Proteins of human lumbar vertebral cancellous bone without metastasis

Lumbar vertebrae were taken from cadavers of men without prostate cancer bone metastasis to serve as controls in a study of metastatic bone lesions. Sections of cancellous bone, which includes the marrow, were fixed in formalin, decalcified in formic acid and embedded in paraffin before proteins were extracted and measured with isobaric tags.

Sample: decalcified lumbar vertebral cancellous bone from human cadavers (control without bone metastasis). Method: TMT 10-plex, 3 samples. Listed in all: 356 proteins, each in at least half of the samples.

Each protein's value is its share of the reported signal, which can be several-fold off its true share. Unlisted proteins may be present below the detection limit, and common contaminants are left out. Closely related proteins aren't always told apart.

| rank | gene | description | abundance (%) |
| --- | --- | --- | --- |
| 1 | COL1A1 | Collagen alpha-1(I) chain | 36 |
| 2 | COL1A2 | Collagen alpha-2(I) chain | 23 |
| 3 | S100A9 | Protein S100-A9 | 2.4 |
| 4 | S100A8 | Protein S100-A8 | 2.3 |
| 5 | ALB | Albumin | 2 |
| 6 | COL3A1 | Collagen alpha-1(III) chain | 1.2 |
| 7 | HBD | Hemoglobin subunit delta | 1.1 |
| 8 | HBA1 | Hemoglobin subunit alpha | 1.1 |
| 9 | ACTB | Actin, cytoplasmic 1 | 1 |
| 10 | CTSG | Cathepsin G | 0.78 |
| 11 | F2 | Prothrombin | 0.74 |
| 12 | COL2A1 | Collagen alpha-1(II) chain | 0.74 |
| 13 | H2BC21 | Histone H2B type 2-E | 0.71 |
| 14 | VIM | Vimentin | 0.66 |
| 15 | ELANE | Neutrophil elastase | 0.65 |
| 16 | COL5A1 | Collagen alpha-1(V) chain | 0.62 |
| 17 | HBB | Hemoglobin subunit beta | 0.62 |
| 18 | MYH9 | Myosin-9 | 0.6 |
| 19 | H4C1 | Histone H4 | 0.57 |
| 20 | TUBA1A | Tubulin alpha-1A chain | 0.56 |
| 21 | FTL | Ferritin light chain | 0.5 |
| 22 | EPX | Eosinophil peroxidase | 0.46 |
| 23 | BGN | Biglycan | 0.45 |
| 24 | COL5A2 | Collagen alpha-2(V) chain | 0.43 |
| 25 | CA1 | Carbonic anhydrase 1 | 0.39 |
| 26 | AHSG | Alpha-2-HS-glycoprotein | 0.39 |
| 27 | FGG | Fibrinogen gamma chain | 0.36 |
| 28 | VTN | Vitronectin | 0.36 |
| 29 | HSP90AA1 | Heat shock protein HSP 90-alpha | 0.33 |
| 30 | TUBB4B | Tubulin beta-4B chain | 0.33 |
| 31 | EEF1A1 | Elongation factor 1-alpha 1 | 0.32 |
| 32 | CHAD | Chondroadherin | 0.29 |
| 33 | MGP | Matrix Gla protein | 0.28 |
| 34 | CLC | Galectin-10 | 0.28 |
| 35 | SERPINA1 | Alpha-1-antitrypsin | 0.27 |
| 36 | HSP90AB1 | Heat shock protein HSP 90-beta | 0.27 |
| 37 | FGA | Fibrinogen alpha chain | 0.26 |
| 38 | IGHG1 | Immunoglobulin heavy constant gamma 1 | 0.26 |
| 39 | SERPINB1 | Leukocyte elastase inhibitor | 0.24 |
| 40 | LTF | Lactotransferrin | 0.23 |
| 41 | HSPD1 | 60 kDa heat shock protein, mitochondrial | 0.22 |
| 42 | HP | Haptoglobin | 0.21 |
| 43 | PPIA | Peptidyl-prolyl cis-trans isomerase A | 0.21 |
| 44 | MPO | Myeloperoxidase | 0.21 |
| 45 | PRTN3 | Myeloblastin | 0.21 |
| 46 | H3-3A | Histone H3.3 | 0.2 |
| 47 | HSPA8 | Heat shock cognate 71 kDa protein | 0.2 |
| 48 | CAT | Catalase | 0.2 |
| 49 | SERPINF1 | Pigment epithelium-derived factor | 0.19 |
| 50 | TF | Serotransferrin | 0.19 |
| 51 | GAPDH | Glyceraldehyde-3-phosphate dehydrogenase | 0.19 |
| 52 | ANXA5 | Annexin A5 | 0.19 |
| 53 | FGB | Fibrinogen beta chain | 0.19 |
| 54 | PFN1 | Profilin-1 | 0.17 |
| 55 | S100A12 | Protein S100-A12 | 0.17 |
| 56 | YWHAZ | 14-3-3 protein zeta/delta | 0.17 |
| 57 | COL6A3 | Collagen alpha-3(VI) chain | 0.17 |
| 58 | PDIA3 | Protein disulfide-isomerase A3 | 0.17 |
| 59 | PRDX3 | Thioredoxin-dependent peroxide reductase, mitochondrial | 0.17 |
| 60 | PRDX2 | Peroxiredoxin-2 | 0.16 |
| 61 | A2M | Alpha-2-macroglobulin | 0.16 |
| 62 | HSP90B1 | Endoplasmin | 0.16 |
| 63 | IGKC | Immunoglobulin kappa constant | 0.16 |
| 64 | SPP2 | Secreted phosphoprotein 24 | 0.16 |
| 65 | ANXA2 | Annexin A2 | 0.15 |
| 66 | PRG2 | Bone marrow proteoglycan | 0.15 |
| 67 | UBA52 | Ubiquitin-ribosomal protein eL40 fusion protein | 0.15 |
| 68 | IDH2 | Isocitrate dehydrogenase [NADP], mitochondrial | 0.14 |
| 69 | ATP5F1B | ATP synthase F(1) complex subunit beta, mitochondrial | 0.14 |
| 70 | KNG1 | Kininogen-1 | 0.14 |
| 71 | LCP1 | Plastin-2 | 0.14 |
| 72 | COL12A1 | Collagen alpha-1(XII) chain | 0.14 |
| 73 | LYZ | Lysozyme C | 0.13 |
| 74 | FTH1 | Ferritin heavy chain | 0.13 |
| 75 | HNRNPA2B1 | Heterogeneous nuclear ribonucleoproteins A2/B1 | 0.13 |
| 76 | ANXA6 | Annexin A6 | 0.12 |
| 77 | TUBB | Tubulin beta chain | 0.12 |
| 78 | TPI1 | Triosephosphate isomerase | 0.12 |
| 79 | PGK1 | Phosphoglycerate kinase 1 | 0.12 |
| 80 | NCL | Nucleolin | 0.12 |
| 81 | FASN | Fatty acid synthase | 0.12 |
| 82 | PKM | Pyruvate kinase PKM | 0.12 |
| 83 | CKB | Creatine kinase B-type | 0.12 |
| 84 | F9 | Coagulation factor IX | 0.11 |
| 85 | IGHA1 | Immunoglobulin heavy constant alpha 1 | 0.11 |
| 86 | KRT8 | Keratin, type II cytoskeletal 8 | 0.11 |
| 87 | FABP4 | Fatty acid-binding protein, adipocyte | 0.11 |
| 88 | H2AC20 | Histone H2A type 2-C | 0.11 |
| 89 | COL6A1 | Collagen alpha-1(VI) chain | 0.11 |
| 90 | PHB1 | Prohibitin 1 | 0.1 |
| 91 | CALR | Calreticulin | 0.1 |
| 92 | HNRNPK | Heterogeneous nuclear ribonucleoprotein K | 0.1 |
| 93 | LUM | Lumican | 0.1 |
| 94 | FBN1 | Fibrillin-1 | 0.1 |
| 95 | COL6A2 | Collagen alpha-2(VI) chain | 0.1 |
| 96 | ACTN1 | Alpha-actinin-1 | 0.099 |
| 97 | LMNA | Prelamin-A/C | 0.099 |
| 98 | ENO1 | Alpha-enolase | 0.097 |
| 99 | ATP5F1A | ATP synthase F(1) complex subunit alpha, mitochondrial | 0.095 |
| 100 | SERPINA3 | Alpha-1-antichymotrypsin | 0.095 |
| 101 | TUFM | Elongation factor Tu, mitochondrial | 0.094 |
| 102 | DEFA1 | Neutrophil defensin 1 | 0.094 |
| 103 | PRG3 | Proteoglycan 3 | 0.094 |
| 104 | HBE1 | Hemoglobin subunit epsilon | 0.093 |
| 105 | SLC25A5 | ADP/ATP translocase 2 | 0.091 |
| 106 | C3 | Complement C3 | 0.09 |
| 107 | EEF2 | Elongation factor 2 | 0.09 |
| 108 | LDHA | L-lactate dehydrogenase A chain | 0.089 |
| 109 | ANXA1 | Annexin A1 | 0.087 |
| 110 | IGHG2 | Immunoglobulin heavy constant gamma 2 | 0.087 |
| 111 | P4HB | Protein disulfide-isomerase | 0.086 |
| 112 | HNRNPU | Heterogeneous nuclear ribonucleoprotein U | 0.086 |
| 113 | OMD | Osteomodulin | 0.085 |
| 114 | CFL1 | Cofilin-1 | 0.081 |
| 115 | F10 | Coagulation factor X | 0.081 |
| 116 | H2BC18 | Histone H2B type 2-F | 0.076 |
| 117 | PRDX1 | Peroxiredoxin-1 | 0.075 |
| 118 | S100A6 | Protein S100-A6 | 0.075 |
| 119 | HSPA1B | Heat shock 70 kDa protein 1B | 0.074 |
| 120 | KRT18 | Keratin, type I cytoskeletal 18 | 0.074 |
| 121 | DCN | Decorin | 0.073 |
| 122 | MDH2 | Malate dehydrogenase, mitochondrial | 0.07 |
| 123 | IGLC2 | Immunoglobulin lambda constant 2 | 0.07 |
| 124 | SPTA1 | Spectrin alpha chain, erythrocytic 1 | 0.066 |
| 125 | COL8A2 | Collagen alpha-2(VIII) chain | 0.066 |
| 126 | TKT | Transketolase | 0.066 |
| 127 | NONO | Non-POU domain-containing octamer-binding protein | 0.066 |
| 128 | GNAI2 | Guanine nucleotide-binding protein G(i) subunit alpha-2 | 0.065 |
| 129 | BLVRB | Flavin reductase (NADPH) | 0.065 |
| 130 | FN1 | Fibronectin | 0.065 |
| 131 | PROC | Vitamin K-dependent protein C | 0.065 |
| 132 | PSAP | Prosaposin | 0.064 |
| 133 | APOA1 | Apolipoprotein A-I | 0.062 |
| 134 | SLC4A1 | Band 3 anion transport protein | 0.062 |
| 135 | VCP | Transitional endoplasmic reticulum ATPase | 0.062 |
| 136 | ORM1 | Alpha-1-acid glycoprotein 1 | 0.06 |
| 137 | YWHAE | 14-3-3 protein epsilon | 0.06 |
| 138 | EIF5A | Eukaryotic translation initiation factor 5A-1 | 0.058 |
| 139 | COL22A1 | Collagen alpha-1(XXII) chain | 0.057 |
| 140 | GCA | Grancalcin | 0.056 |
| 141 | TPM4 | Tropomyosin alpha-4 chain | 0.055 |
| 142 | CLTC | Clathrin heavy chain 1 | 0.055 |
| 143 | RNASE2 | Non-secretory ribonuclease | 0.055 |
| 144 | HNRNPA1L2 | Heterogeneous nuclear ribonucleoprotein A1-like 2 | 0.054 |
| 145 | SPP1 | Osteopontin | 0.054 |
| 146 | ALDOA | Fructose-bisphosphate aldolase A | 0.053 |
| 147 | ARF3 | ADP-ribosylation factor 3 | 0.053 |
| 148 | PPIB | Peptidyl-prolyl cis-trans isomerase B | 0.052 |
| 149 | NME2 | Nucleoside diphosphate kinase B | 0.052 |
| 150 | RPL7A | Large ribosomal subunit protein eL8 | 0.051 |
| 151 | HSPA9 | Stress-70 protein, mitochondrial | 0.051 |
| 152 | HNRNPC | Heterogeneous nuclear ribonucleoproteins C1/C2 | 0.05 |
| 153 | CS | Citrate synthase, mitochondrial | 0.049 |
| 154 | KRT19 | Keratin, type I cytoskeletal 19 | 0.049 |
| 155 | VDAC1 | Non-selective voltage-gated ion channel VDAC1 | 0.048 |
| 156 | HNRNPH1 | Heterogeneous nuclear ribonucleoprotein H | 0.047 |
| 157 | MSN | Moesin | 0.046 |
| 158 | RPL8 | Large ribosomal subunit protein uL2 | 0.046 |
| 159 | CLEC3B | Tetranectin | 0.045 |
| 160 | PRDX6 | Peroxiredoxin-6 | 0.045 |
| 161 | MYL6 | Myosin light polypeptide 6 | 0.045 |
| 162 | CLU | Clusterin | 0.044 |
| 163 | NPM1 | Nucleophosmin | 0.043 |
| 164 | C9 | Complement component C9 | 0.043 |
| 165 | RPL23A | Large ribosomal subunit protein uL23 | 0.043 |
| 166 | BPI | Bactericidal permeability-increasing protein | 0.042 |
| 167 | CP | Ceruloplasmin | 0.041 |
| 168 | SORD | Sorbitol dehydrogenase | 0.04 |
| 169 | ANXA7 | Annexin A7 | 0.038 |
| 170 | C1QC | Complement C1q subcomponent subunit C | 0.037 |
| 171 | COL7A1 | Collagen alpha-1(VII) chain | 0.037 |
| 172 | ACTG2 | Actin, gamma-enteric smooth muscle | 0.036 |
| 173 | RPL4 | Large ribosomal subunit protein uL4 | 0.036 |
| 174 | PROZ | Vitamin K-dependent protein Z | 0.035 |
| 175 | VDAC3 | Non-selective voltage-gated ion channel VDAC3 | 0.035 |
| 176 | IBSP | Integrin-binding sialoprotein | 0.035 |
| 177 | HSPA5 | Endoplasmic reticulum chaperone BiP | 0.033 |
| 178 | HADHA | Trifunctional enzyme subunit alpha, mitochondrial | 0.033 |
| 179 | LMNB1 | Lamin-B1 | 0.033 |
| 180 | CA2 | Carbonic anhydrase 2 | 0.033 |
| 181 | H1-4 | Histone H1.4 | 0.033 |
| 182 | UBA1 | Ubiquitin-like modifier-activating enzyme 1 | 0.033 |
| 183 | PHB2 | Prohibitin-2 | 0.033 |
| 184 | VDAC2 | Non-selective voltage-gated ion channel VDAC2 | 0.033 |
| 185 | ARF4 | ADP-ribosylation factor 4 | 0.033 |
| 186 | RAN | GTP-binding nuclear protein Ran | 0.032 |
| 187 | CANX | Calnexin | 0.032 |
| 188 | IGFBP5 | Insulin-like growth factor-binding protein 5 | 0.031 |
| 189 | THBS1 | Thrombospondin-1 | 0.031 |
| 190 | DDX39A | ATP-dependent RNA helicase DDX39A | 0.03 |
| 191 | C4A | Complement C4-A | 0.029 |
| 192 | SSBP1 | Single-stranded DNA-binding protein, mitochondrial | 0.029 |
| 193 | S100A11 | Protein S100-A11 | 0.028 |
| 194 | SPARC | SPARC | 0.027 |
| 195 | H2BC13 | Histone H2B type 1-L | 0.027 |
| 196 | LDHB | L-lactate dehydrogenase B chain | 0.027 |
| 197 | RPS4X | Small ribosomal subunit protein eS4, X isoform | 0.027 |
| 198 | PDIA6 | Protein disulfide-isomerase A6 | 0.027 |
| 199 | XRCC5 | X-ray repair cross-complementing protein 5 | 0.026 |
| 200 | IDH1 | Isocitrate dehydrogenase [NADP] cytoplasmic | 0.026 |
| 201 | H3C15 | Histone H3.2 | 0.026 |
| 202 | ETFA | Electron transfer flavoprotein subunit alpha, mitochondrial | 0.025 |
| 203 | PSMC5 | 26S proteasome regulatory subunit 8 | 0.024 |
| 204 | C1QA | Complement C1q subcomponent subunit A | 0.024 |
| 205 | RPLP2 | Large ribosomal subunit protein P2 | 0.023 |
| 206 | PCBP1 | Poly(rC)-binding protein 1 | 0.023 |
| 207 | RPLP0 | Large ribosomal subunit protein uL10 | 0.023 |
| 208 | GSN | Gelsolin | 0.023 |
| 209 | TMED10 | Transmembrane emp24 domain-containing protein 10 | 0.023 |
| 210 | AZU1 | Azurocidin | 0.023 |
| 211 | HSD17B10 | 3-hydroxyacyl-CoA dehydrogenase type-2 | 0.022 |
| 212 | NUMA1 | Nuclear mitotic apparatus protein 1 | 0.022 |
| 213 | SERPINA10 | Protein Z-dependent protease inhibitor | 0.022 |
| 214 | PDIA4 | Protein disulfide-isomerase A4 | 0.022 |
| 215 | MDH1 | Malate dehydrogenase, cytoplasmic | 0.022 |
| 216 | GC | Vitamin D-binding protein | 0.022 |
| 217 | TXN | Thioredoxin | 0.021 |
| 218 | APOE | Apolipoprotein E | 0.021 |
| 219 | RAB1A | Ras-related protein Rab-1A | 0.021 |
| 220 | SET | Protein SET | 0.021 |
| 221 | H1-0 | Histone H1.0 | 0.02 |
| 222 | PRDX5 | Peroxiredoxin-5, mitochondrial | 0.02 |
| 223 | RPS3 | Small ribosomal subunit protein uS3 | 0.02 |
| 224 | CLIC1 | Chloride intracellular channel protein 1 | 0.02 |
| 225 | CAP1 | Adenylyl cyclase-associated protein 1 | 0.02 |
| 226 | PPP2R1B | Serine/threonine-protein phosphatase 2A 65 kDa regulatory subunit A beta isoform | 0.02 |
| 227 | MAOA | Amine oxidase [flavin-containing] A | 0.019 |
| 228 | TPM3 | Tropomyosin alpha-3 chain | 0.019 |
| 229 | HRG | Histidine-rich glycoprotein | 0.019 |
| 230 | RPL18 | Large ribosomal subunit protein eL18 | 0.019 |
| 231 | RPL14 | Large ribosomal subunit protein eL14 | 0.019 |
| 232 | TUBA4A | Tubulin alpha-4A chain | 0.019 |
| 233 | RPS9 | Small ribosomal subunit protein uS4 | 0.018 |
| 234 | PFKP | ATP-dependent 6-phosphofructokinase, platelet type | 0.018 |
| 235 | YWHAG | 14-3-3 protein gamma | 0.018 |
| 236 | UBE2N | Ubiquitin-conjugating enzyme E2 N | 0.018 |
| 237 | PGD | 6-phosphogluconate dehydrogenase, decarboxylating | 0.018 |
| 238 | C1QBP | Complement component 1 Q subcomponent-binding protein, mitochondrial | 0.018 |
| 239 | GDI2 | Rab GDP dissociation inhibitor beta | 0.017 |
| 240 | COL11A1 | Collagen alpha-1(XI) chain | 0.017 |
| 241 | DDX17 | Probable ATP-dependent RNA helicase DDX17 | 0.017 |
| 242 | RACK1 | Small ribosomal subunit protein RACK1 | 0.017 |
| 243 | CCT4 | T-complex protein 1 subunit delta | 0.017 |
| 244 | PRELP | Prolargin | 0.017 |
| 245 | CTSD | Cathepsin D | 0.016 |
| 246 | SSB | Lupus La protein | 0.016 |
| 247 | TGM2 | Protein-glutamine gamma-glutamyltransferase 2 | 0.016 |
| 248 | RPN1 | Dolichyl-diphosphooligosaccharide--protein glycosyltransferase subunit 1 | 0.015 |
| 249 | RPL17 | Large ribosomal subunit protein uL22 | 0.015 |
| 250 | XRCC6 | X-ray repair cross-complementing protein 6 | 0.015 |
| 251 | PROS1 | Vitamin K-dependent protein S | 0.015 |
| 252 | IGFBP1 | Insulin-like growth factor-binding protein 1 | 0.014 |
| 253 | CCT2 | T-complex protein 1 subunit beta | 0.014 |
| 254 | CPS1 | Carbamoyl-phosphate synthase [ammonia], mitochondrial | 0.014 |
| 255 | ACP3 | Prostatic acid phosphatase | 0.014 |
| 256 | HNRNPL | Heterogeneous nuclear ribonucleoprotein L | 0.014 |
| 257 | RPL15 | Large ribosomal subunit protein eL15 | 0.014 |
| 258 | PHGDH | D-3-phosphoglycerate dehydrogenase | 0.014 |
| 259 | IQGAP1 | Ras GTPase-activating-like protein IQGAP1 | 0.013 |
| 260 | C4BPA | C4b-binding protein alpha chain | 0.013 |
| 261 | LGALS1 | Galectin-1 | 0.013 |
| 262 | DPT | Dermatopontin | 0.013 |
| 263 | CAPNS1 | Calpain small subunit 1 | 0.013 |
| 264 | HPX | Hemopexin | 0.013 |
| 265 | CEACAM6 | Cell adhesion molecule CEACAM6 | 0.013 |
| 266 | PTBP1 | Polypyrimidine tract-binding protein 1 | 0.012 |
| 267 | VCL | Vinculin | 0.012 |
| 268 | RPS8 | Small ribosomal subunit protein eS8 | 0.012 |
| 269 | ILF2 | Interleukin enhancer-binding factor 2 | 0.012 |
| 270 | CCT5 | T-complex protein 1 subunit epsilon | 0.012 |
| 271 | CSTB | Cystatin-B | 0.012 |
| 272 | IGLL5 | Immunoglobulin lambda-like polypeptide 5 | 0.012 |
| 273 | PFKL | ATP-dependent 6-phosphofructokinase, liver type | 0.012 |
| 274 | RPS25 | Small ribosomal subunit protein eS25 | 0.011 |
| 275 | ARG2 | Arginase-2, mitochondrial | 0.011 |
| 276 | OGN | Mimecan | 0.011 |
| 277 | TPM1 | Tropomyosin alpha-1 chain | 0.011 |
| 278 | TLN1 | Talin-1 | 0.011 |
| 279 | SRSF7 | Serine/arginine-rich splicing factor 7 | 0.011 |
| 280 | RPS16 | Small ribosomal subunit protein uS9 | 0.011 |
| 281 | DYNC1H1 | Cytoplasmic dynein 1 heavy chain 1 | 0.011 |
| 282 | SFPQ | Splicing factor, proline- and glutamine-rich | 0.01 |
| 283 | HNRNPF | Heterogeneous nuclear ribonucleoprotein F | 0.01 |
| 284 | KHSRP | Far upstream element-binding protein 2 | 0.01 |
| 285 | KLK3 | Prostate-specific antigen | 0.01 |
| 286 | RPSA | Small ribosomal subunit protein uS2 | 0.01 |
| 287 | SNRPD3 | Small nuclear ribonucleoprotein Sm D3 | 0.0098 |
| 288 | HNRNPR | Heterogeneous nuclear ribonucleoprotein R | 0.0098 |
| 289 | HMGB1 | High mobility group protein B1 | 0.0097 |
| 290 | H2AZ2 | Histone H2A.V | 0.0097 |
| 291 | FBL | rRNA 2'-O-methyltransferase fibrillarin | 0.0096 |
| 292 | RAP1B | Ras-related protein Rap-1b | 0.0096 |
| 293 | ATIC | Bifunctional purine biosynthesis protein ATIC | 0.0096 |
| 294 | UGDH | UDP-glucose 6-dehydrogenase | 0.0095 |
| 295 | GPI | Glucose-6-phosphate isomerase | 0.0095 |
| 296 | PARK7 | Parkinson disease protein 7 | 0.0095 |
| 297 | HNRNPA3 | Heterogeneous nuclear ribonucleoprotein A3 | 0.0094 |
| 298 | MYH10 | Myosin-10 | 0.0092 |
| 299 | HNRNPD | Heterogeneous nuclear ribonucleoprotein D0 | 0.0092 |
| 300 | HNRNPM | Heterogeneous nuclear ribonucleoprotein M | 0.009 |
| 301 | HSPE1 | 10 kDa heat shock protein, mitochondrial | 0.0087 |
| 302 | CDC42 | Cell division control protein 42 homolog | 0.0085 |
| 303 | SYNCRIP | Heterogeneous nuclear ribonucleoprotein Q | 0.0083 |
| 304 | DHX9 | ATP-dependent RNA helicase A | 0.0083 |
| 305 | EIF4A1 | Eukaryotic initiation factor 4A-I | 0.0083 |
| 306 | FLNB | Filamin-B | 0.0082 |
| 307 | RPS13 | Small ribosomal subunit protein uS15 | 0.008 |
| 308 | KPNB1 | Importin subunit beta-1 | 0.0075 |
| 309 | RAB3D | Ras-related protein Rab-3D | 0.0074 |
| 310 | PSMC3 | 26S proteasome regulatory subunit 6A | 0.0073 |
| 311 | POSTN | Periostin | 0.0073 |
| 312 | HNRNPH3 | Heterogeneous nuclear ribonucleoprotein H3 | 0.0072 |
| 313 | ANP32A | Acidic leucine-rich nuclear phosphoprotein 32 family member A | 0.0071 |
| 314 | RPN2 | Dolichyl-diphosphooligosaccharide--protein glycosyltransferase subunit 2 | 0.0068 |
| 315 | RPS7 | Small ribosomal subunit protein eS7 | 0.0066 |
| 316 | COMT | Catechol O-methyltransferase | 0.0064 |
| 317 | CNDP2 | Cytosolic non-specific dipeptidase | 0.0063 |
| 318 | TUBB3 | Tubulin beta-3 chain | 0.0063 |
| 319 | PGAM4 | Probable phosphoglycerate mutase 4 | 0.0063 |
| 320 | LRPPRC | Leucine-rich PPR motif-containing protein, mitochondrial | 0.0062 |
| 321 | GNAT3 | Guanine nucleotide-binding protein G(t) subunit alpha-3 | 0.0062 |
| 322 | ATP5PO | ATP synthase peripheral stalk subunit OSCP, mitochondrial | 0.0062 |
| 323 | TAGLN2 | Transgelin-2 | 0.0059 |
| 324 | CAPZB | F-actin-capping protein subunit beta | 0.0057 |
| 325 | SRSF1 | Serine/arginine-rich splicing factor 1 | 0.0057 |
| 326 | IMPDH2 | Inosine-5'-monophosphate dehydrogenase 2 | 0.0055 |
| 327 | ACTBL2 | Beta-actin-like protein 2 | 0.0055 |
| 328 | AKR1A1 | Aldo-keto reductase family 1 member A1 | 0.0054 |
| 329 | TNC | Tenascin | 0.0054 |
| 330 | EEF1G | Elongation factor 1-gamma | 0.0052 |
| 331 | ECHS1 | Enoyl-CoA hydratase, mitochondrial | 0.0052 |
| 332 | PSME2 | Proteasome activator complex subunit 2 | 0.0049 |
| 333 | RPS3A | Small ribosomal subunit protein eS1 | 0.0049 |
| 334 | EZR | Ezrin | 0.0048 |
| 335 | APRT | Adenine phosphoribosyltransferase | 0.0048 |
| 336 | HBG1 | Hemoglobin subunit gamma-1 | 0.0045 |
| 337 | CRP | C-reactive protein | 0.0044 |
| 338 | RAB10 | Ras-related protein Rab-10 | 0.0043 |
| 339 | GPNMB | Transmembrane glycoprotein NMB | 0.0043 |
| 340 | PPA1 | Inorganic pyrophosphatase | 0.0042 |
| 341 | PEBP1 | Phosphatidylethanolamine-binding protein 1 | 0.0039 |
| 342 | CALM1 | Calmodulin-1 | 0.0039 |
| 343 | SND1 | Staphylococcal nuclease domain-containing protein 1 | 0.0039 |
| 344 | LAMP2 | Lysosome-associated membrane glycoprotein 2 | 0.0035 |
| 345 | AK2 | Adenylate kinase 2, mitochondrial | 0.0034 |
| 346 | MYL12B | Myosin regulatory light chain 12B | 0.0031 |
| 347 | ABHD10 | Palmitoyl-protein thioesterase ABHD10, mitochondrial | 0.0029 |
| 348 | ACTN4 | Alpha-actinin-4 | 0.0028 |
| 349 | ORM2 | Alpha-1-acid glycoprotein 2 | 0.0027 |
| 350 | RAD23B | UV excision repair protein RAD23 homolog B | 0.0026 |
| 351 | TGFBI | Transforming growth factor-beta-induced protein ig-h3 | 0.002 |
| 352 | APOA2 | Apolipoprotein A-II | 0.0019 |
| 353 | HADH | Hydroxyacyl-coenzyme A dehydrogenase, mitochondrial | 0.0019 |
| 354 | RPLP1 | Large ribosomal subunit protein P1 | 0.0017 |
| 355 | TUBB6 | Tubulin beta-6 chain | 0.0014 |
| 356 | C1QB | Complement C1q subcomponent subunit B | 0.00078 |

Type I collagen chains dominate, as expected for mineralised bone matrix once the mineral is removed, and other bone matrix proteins such as biglycan, chondroadherin and matrix Gla protein are also present. Much of the rest comes from the marrow and blood: neutrophil granule proteins (S100A8/A9, cathepsin G, elastase, myeloperoxidase, proteinase 3), eosinophil peroxidase, haemoglobins and plasma proteins such as albumin, prothrombin and fibrinogen. Type II collagen may come from cartilage near the vertebral endplates. Values are shares of the total protein signal, not absolute amounts.